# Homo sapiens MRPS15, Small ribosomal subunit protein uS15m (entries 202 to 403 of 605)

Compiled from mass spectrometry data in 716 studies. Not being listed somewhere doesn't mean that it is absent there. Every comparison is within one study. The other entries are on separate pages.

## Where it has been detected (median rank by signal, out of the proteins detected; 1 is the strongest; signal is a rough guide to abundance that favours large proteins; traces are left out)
* LX-2 cells  rank 2800 of 7300 (2 studies, 2200 to 3300)
* muscle-tendon tissue  rank 1800 of 3000 (1 study)
* iPSC-derived dopaminergic neurons  rank 3000 of 8800 (1 study)
* CD4+ T cells  rank 2900 of 7700 (2 studies, 1600 to 4100)
* skin-derived mast cells  rank 2100 of 4100 (1 study)
* SNU-423 cells  rank 2700 of 6600 (1 study)
* umbilical vein endothelial cells  rank 2500 of 5900 (3 studies, 2300 to 4300)
* craniopharyngioma  rank 2400 of 5300 (1 study)
* brain  rank 2600 of 6300 (1 study)
* Jurkat cells  rank 2800 of 7100 (10 studies, middle half 2500 to 3300)
* hematopoietic stem cells  rank 2000 of 3500 (1 study)
* imBMEP-A cells  rank 2000 of 3500 (1 study)
* MOLM-13 cells  rank 2900 of 7600 (2 studies, 2700 to 3100)
* colon organoids  rank 2900 of 7500 (1 study)
* kidney tubulointerstitium  rank 2700 of 6800 (1 study)
* liver endothelial cells  rank 3000 of 8400 (1 study)
* kidney tubules  rank 2300 of 5000 (1 study)
* HepaRG cells  rank 1600 of 2400 (1 study)
* CD34+ hematopoietic stem/progenitor cells  rank 2800 of 7000 (1 study)
* HFF-1 cells  rank 2400 of 5400 (3 studies, 2200 to 3500)
* tumor  rank 2700 of 6200 (1 study)
* temporal artery  rank 2200 of 4200 (1 study)
* iPSC-derived microglia  rank 2800 of 6700 (2 studies, 2600 to 2900)
* cardiac endothelial cells  rank 3100 of 8400 (1 study)
* T2 cells  rank 2300 of 4700 (1 study)
* SK-BR-3 cells  rank 2500 of 5700 (2 studies, 2300 to 2800)
* Merkel cell carcinoma xenograft tumor (Homo sapiens with Mus musculus)  rank 3500 of 11000 (1 study)
* MDA-MB-231 cells  rank 2600 of 5800 (18 studies, middle half 2100 to 3000)
* PC-3 cells  rank 2800 of 6600 (8 studies, middle half 1700 to 3400)
* leukemic stem/progenitor cells  rank 3000 of 7800 (1 study)
* liver sinusoidal endothelial cells  rank 2800 of 6800 (1 study)
* myocardium  rank 1800 of 2800 (1 study)
* Panc-1 cells  rank 2800 of 6600 (5 studies, 2400 to 3100)
* gastric cancer cell lines  rank 2900 of 7500 (1 study)
* TIG-3 cells  rank 2800 of 6700 (1 study)
* SEM cells  rank 3100 of 8100 (1 study)
* retinal pigment epithelium  rank 2900 of 7100 (1 study)
* OCI-AML2 cells  rank 2500 of 5200 (2 studies, 1800 to 3200)
* iPSC-derived astrocytes (Homo sapiens with JC polyomavirus)  rank 3000 of 7600 (1 study)
* patient-derived tumoroids  rank 2800 of 6600 (1 study)
* MM.1S cells  rank 2600 of 5900 (7 studies, 1500 to 3800)
* left ventricle  rank 2400 of 5000 (5 studies, 1800 to 2700)
* A549 cells (Homo sapiens with Human adenovirus C serotype 5)  rank 2600 of 5600 (1 study)
* peripheral blood mononuclear cells  rank 2700 of 5900 (1 study)
* HaCaT cells (Homo sapiens with Human alphaherpesvirus 1)  rank 2600 of 5800 (1 study)
* DLD-1 cells  rank 2800 of 6600 (5 studies, 2100 to 3700)
* blood outgrowth endothelial cells  rank 3200 of 8300 (1 study)
* hTERT RPE-1 cells  rank 2900 of 7100 (3 studies, 2700 to 4000)
* ARPE-19 cells  rank 3200 of 8300 (1 study)
* intestinal organoid monolayers (Homo sapiens with microbial community)  rank 2800 of 6300 (1 study)
* Mast97 cells  rank 3300 of 8700 (1 study)
* mesenchymal stem cells  rank 2900 of 6900 (2 studies, 2200 to 3700)
* Hs 578T cells  rank 2600 of 5600 (2 studies, 1700 to 3600)
* NCI-H292 cells  rank 2700 of 6000 (1 study)
* SK-N-BE(2) cells  rank 2900 of 6600 (2 studies, 2700 to 3100)
* iPSC-derived neurons  rank 3000 of 6900 (5 studies, 2000 to 3800)
* pancreatic islets  rank 2700 of 5800 (2 studies, 2000 to 3400)
* ovarian clear cell carcinoma cells  rank 2800 of 6100 (1 study)
* OECM-1 cells  rank 2900 of 6700 (1 study)
* induced pluripotent stem cells  rank 3100 of 7700 (12 studies, middle half 2100 to 3300)
* U1 cells (Homo sapiens with Human immunodeficiency virus 1)  rank 2900 of 6400 (1 study)
* OKF6/TERT1 cells  rank 2300 of 4100 (1 study)
* podocytes  rank 1900 of 2900 (1 study)
* colon  rank 2400 of 4400 (3 studies, 1700 to 2800)
* pleura  rank 2700 of 5500 (1 study)
* cardiac microtissues  rank 1900 of 2800 (1 study)
* mesangial cells  rank 3000 of 6800 (1 study)
* ME-1 cells  rank 2700 of 5800 (1 study)
* cardiac organoids  rank 2500 of 5000 (2 studies, 1800 to 3200)
* bile duct  rank 2500 of 4600 (1 study)
* luminal progenitor cells  rank 2800 of 5800 (1 study)
* synovial membrane  rank 3000 of 7000 (1 study)
* Ramos cells  rank 2700 of 5500 (4 studies, 2100 to 3600)
* Ewing sarcoma xenograft tumors (Homo sapiens with Mus musculus)  rank 2700 of 5600 (1 study)
* NCI-H1568 cells  rank 3100 of 7200 (1 study)
* A549-hACE2 cells  rank 3000 of 6700 (1 study)
* 1321N1 cells  rank 3800 of 11000 (1 study)
* A549 cells (Homo sapiens with Severe acute respiratory syndrome coronavirus 2)  rank 2900 of 6000 (2 studies, 2400 to 3400)
* HPNE cells  rank 2600 of 4900 (1 study)
* SU.86.86 cells  rank 3300 of 7900 (1 study)
* microglia  rank 3200 of 7200 (1 study)
* THP-1 cells  rank 2900 of 6100 (9 studies, middle half 2800 to 3400)
* A549-hACE2 cells (Homo sapiens with Severe acute respiratory syndrome coronavirus 2)  rank 3000 of 6700 (1 study)
* SIG-M5 cells  rank 2900 of 5800 (1 study)
* Caco-2 cells (Homo sapiens with Severe acute respiratory syndrome coronavirus 2)  rank 2600 of 4900 (3 studies, 2400 to 3100)
* enteroids  rank 3000 of 6300 (1 study)
* astrocytes  rank 2800 of 5600 (1 study)
* Hep3B2.1-7 cells  rank 3000 of 6600 (1 study)
* VCaP cells  rank 3000 of 6300 (2 studies, 2000 to 4000)
* Capan-2 cells  rank 2600 of 4900 (1 study)
* diffuse intrinsic pontine glioma cells  rank 2300 of 3800 (1 study)
* cervical squamous cell carcinoma cells  rank 3000 of 6300 (1 study)
* HFFF2 cells  rank 3100 of 6700 (1 study)
* SD-1 cells  rank 2800 of 5700 (1 study)
* LP-1 cells  rank 3400 of 8100 (1 study)
* NCI-H2030 cells  rank 2800 of 5600 (2 studies, 2300 to 3400)
* SUM159PT cells  rank 2800 of 5600 (5 studies, 1600 to 3300)
* interventricular septum  rank 2800 of 5400 (1 study)
* HSMM-C3 cells  rank 2400 of 4100 (1 study)
* T47D cells  rank 2900 of 5700 (4 studies, 1900 to 3200)
* coronary artery endothelial cells  rank 2600 of 4800 (1 study)
* adrenal gland  rank 3200 of 6900 (2 studies, 2500 to 3900)
* SK-MEL-28 cells  rank 4000 of 11000 (1 study)
* Caco-2 cells  rank 3200 of 6800 (3 studies, 2500 to 3700)
* GP2d cells  rank 3000 of 6200 (1 study)
* AML cells  rank 3000 of 5800 (4 studies, 2500 to 3800)
* RCC4 cells  rank 3100 of 6300 (1 study)
* urothelial tumoroids  rank 2400 of 3800 (1 study)
* KYSE-270 cells  rank 3500 of 8300 (1 study)
* TEX cells  rank 3200 of 6800 (1 study)
* HPAC cells  rank 3100 of 6100 (1 study)
* iPSC-derived neural cells  rank 3600 of 8300 (1 study)
* ovarian carcinoma  rank 2600 of 4400 (1 study)
* HFFF2 cells (Homo sapiens with Human betaherpesvirus 5)  rank 3200 of 6800 (1 study)
* renal proximal tubular epithelial cells  rank 3400 of 7500 (1 study)
* A375 cells  rank 3100 of 6100 (9 studies, middle half 2800 to 3300)
* astrocytes (Homo sapiens with Severe acute respiratory syndrome coronavirus 2)  rank 2900 of 5600 (1 study)
* astrocytes (Homo sapiens with Human immunodeficiency virus 1 with Severe acute respiratory syndrome coronavirus 2)  rank 2900 of 5600 (1 study)
* GAMG cells  rank 3300 of 7000 (2 studies, 2700 to 3900)
* PLB-985 cells  rank 3000 of 5900 (1 study)
* ERα-CALUX cells  rank 2700 of 4700 (1 study)
* U-937 cells  rank 3100 of 6100 (4 studies, 2200 to 3600)
* HFFF-TERT fibroblasts (Homo sapiens with human cytomegalovirus)  rank 3400 of 7300 (1 study)
* dermal microvascular endothelial cells  rank 3300 of 6700 (2 studies, 2600 to 3900)
* THP-1 cells (Homo sapiens with Semliki Forest virus)  rank 2800 of 4900 (1 study)
* Kasumi-1 cells  rank 2900 of 5200 (2 studies, 2600 to 3200)
* metastatic pancreatic ductal adenocarcinoma tumor  rank 3300 of 7000 (1 study)
* KG-1 cells  rank 3100 of 6000 (1 study)
* hepatic stellate cells  rank 3200 of 6400 (1 study)
* KG-1a cells  rank 3100 of 6000 (1 study)
* NCI-H1975 cells  rank 3600 of 7900 (1 study)
* HL-60 cells  rank 3100 of 5700 (3 studies, 2500 to 3600)
* renal proximal tubular epithelial cells (Homo sapiens with BK polyomavirus)  rank 3500 of 7500 (1 study)
* SCC13 cells  rank 2700 of 4400 (1 study)
* Burkitt lymphoma tumor  rank 2800 of 4900 (1 study)
* SKM-1 cells  rank 3200 of 6000 (1 study)
* OCI-AML5 cells  rank 3100 of 5900 (1 study)
* RC-K8 cells  rank 3600 of 7800 (1 study)
* intracellular in epithelial cells (Pseudomonas aeruginosa with Homo sapiens)  rank 2700 of 4200 (1 study)
* iPSC-derived retinal pigment epithelium  rank 3600 of 7600 (1 study)
* UM-UC-3 cells  rank 2900 of 5200 (1 study)
* anterior lens capsule  rank 3000 of 5500 (1 study)
* liver  rank 3200 of 6100 (5 studies, 2600 to 4200)
* lung adenocarcinoma cells  rank 3500 of 7100 (2 studies, 1600 to 5400)
* JJN-3 cells  rank 3800 of 8400 (1 study)
* gingival fibroblasts (Homo sapiens with Human alphaherpesvirus 1)  rank 3000 of 5200 (1 study)
* CD8+ CAR-T cells  rank 3300 of 6400 (1 study)
* exocrine pancreas  rank 3200 of 5800 (2 studies, 2600 to 3700)
* HPAF-II cells  rank 2900 of 4900 (1 study)
* OE33 cells  rank 3100 of 5500 (1 study)
* DU145 cells  rank 3300 of 6200 (2 studies, 3100 to 3400)
* bronchial epithelial cells  rank 2500 of 3700 (1 study)
* colorectal adenoma  rank 3000 of 5200 (2 studies, 2400 to 3600)
* SET-2 cells  rank 3200 of 5900 (1 study)
* bone marrow mesenchymal stromal cells  rank 2900 of 4800 (2 studies, 2200 to 3600)
* iPSC-derived astrocytes  rank 3500 of 6800 (4 studies, 2500 to 3500)
* lung  rank 3600 of 7300 (4 studies, 2300 to 6600)
* THP-1 macrophages  rank 3100 of 5500 (3 studies, 2600 to 3400)
* urothelial tumor cells  rank 2600 of 3700 (1 study)
* NCI-H660 cells  rank 4100 of 9500 (1 study)
* ovarian tumor  rank 3800 of 8100 (2 studies, 3600 to 4000)
* right atrial appendage  rank 2700 of 3900 (1 study)
* MIA PaCa-2 cells  rank 3500 of 6800 (5 studies, 2700 to 4500)
* MOLT-4 cells  rank 3200 of 5600 (2 studies, 3000 to 3400)
* AGS cells  rank 3400 of 6500 (2 studies, 3200 to 3700)
* HFF-1 cells (Homo sapiens with Human betaherpesvirus 5)  rank 3000 of 5100 (1 study)
* A549-ACE2 cells (Homo sapiens with Severe acute respiratory syndrome coronavirus 2)  rank 3100 of 5200 (3 studies, 980 to 3200)
* dermal fibroblasts  rank 3400 of 6100 (4 studies, 2000 to 3700)
* liver metastasis  rank 3600 of 7000 (1 study)
* bone marrow plasma cells  rank 3000 of 4900 (2 studies, 2000 to 4100)
* cancer-associated fibroblasts  rank 3500 of 6700 (2 studies, 3200 to 3900)
* JeKo-1 cells  rank 3200 of 5500 (1 study)
* kidney cortex  rank 3400 of 6200 (1 study)
* colon cancer cells  rank 3400 of 6100 (1 study)
* NB4 cells  rank 3300 of 6000 (1 study)
* PL-21 cells  rank 3300 of 5700 (1 study)
* HEL92.1.7 cells  rank 3300 of 5800 (1 study)
* WaGa cells (Homo sapiens with Merkel cell polyomavirus)  rank 2800 of 4200 (1 study)
* EOL-1 cells  rank 3300 of 5900 (1 study)
* SK-N-BE(2) cells (Homo sapiens with Human alphaherpesvirus 3)  rank 3300 of 5600 (1 study)
* coronary artery smooth muscle cells  rank 2800 of 4000 (1 study)
* dermal lymphatic endothelial cells  rank 3000 of 4600 (1 study)
* LPS141 cells  rank 3600 of 6600 (1 study)
* A549 cells (Homo sapiens with Influenza B virus)  rank 3200 of 5300 (1 study)
* MM6 cells  rank 3400 of 5900 (1 study)
* OCI-AML3 cells  rank 3100 of 5100 (2 studies, 2700 to 3600)
* intermediate monocytes  rank 2800 of 4100 (1 study)
* TT cells  rank 4000 of 8100 (1 study)
* HepAD38 cells  rank 2900 of 4400 (1 study)
* HMC3 cells  rank 4000 of 8100 (2 studies, 3700 to 4200)
* HCC1937 cells  rank 2800 of 4100 (1 study)
* A549-ACE2 cells (Homo sapiens with Severe acute respiratory syndrome-related coronavirus)  rank 3100 of 4800 (1 study)
* MDA-MB-231-LM2 cells  rank 3300 of 5600 (1 study)
* BJ-5ta cells  rank 3600 of 6400 (1 study)
* NIH:OVCAR-3 cells  rank 3100 of 4900 (1 study)
* jejunal enterocytes  rank 3500 of 6200 (1 study)
* hippocampus  rank 3300 of 5300 (1 study)
* IGROV1 cells  rank 3200 of 5200 (1 study)
* glioblastoma cells  rank 4200 of 8700 (2 studies, 3300 to 5100)
* OVSAHO cells  rank 3200 of 5000 (1 study)
* H9 embryonic stem cells  rank 3100 of 4600 (1 study)
* OVCAR-8 cells  rank 3700 of 6600 (1 study)